GFP-N-WASP interaction partners in serum-starved mouse pancreatic cancer cells (60 min)

N-WASP activates the Arp2/3 complex to nucleate branched actin and is implicated here in pancreatic cancer cell chemotaxis toward lysophosphatidic acid (LPA). N-WASP-deficient KPC-derived pancreatic cancer cells expressing GFP-tagged human N-WASP or GFP alone were kept in serum-free medium for 60 minutes without LPA. Proteins were then captured with GFP-Trap beads.

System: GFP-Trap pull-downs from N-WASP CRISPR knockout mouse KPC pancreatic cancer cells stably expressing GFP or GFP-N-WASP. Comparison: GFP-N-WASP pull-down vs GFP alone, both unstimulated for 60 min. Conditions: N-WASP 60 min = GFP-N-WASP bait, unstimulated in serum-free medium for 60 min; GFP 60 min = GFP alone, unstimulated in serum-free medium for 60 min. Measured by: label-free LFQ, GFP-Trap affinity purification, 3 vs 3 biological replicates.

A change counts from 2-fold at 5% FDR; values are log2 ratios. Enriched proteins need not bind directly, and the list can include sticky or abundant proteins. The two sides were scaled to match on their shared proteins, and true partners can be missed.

Of 965 proteins tested, 4 were enriched.

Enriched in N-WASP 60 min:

| Gene name | Log2 ratio | Consistent replicates |
| --- | --- | --- |
| Wipf2 | +7.3 | 3/3 |
| Wasl | +6.2 | 3/3 |
| Wipf1 | +4.5 | 3/3 |
| Arhgef7 | +4.2 | 3/3 |

Standing out are Wipf1 and Wipf2, the WIP family chaperones of N-WASP, and the Rac/Cdc42 exchange factor beta-PIX (Arhgef7). The bait is detected as Wasl because human and mouse N-WASP peptides largely overlap.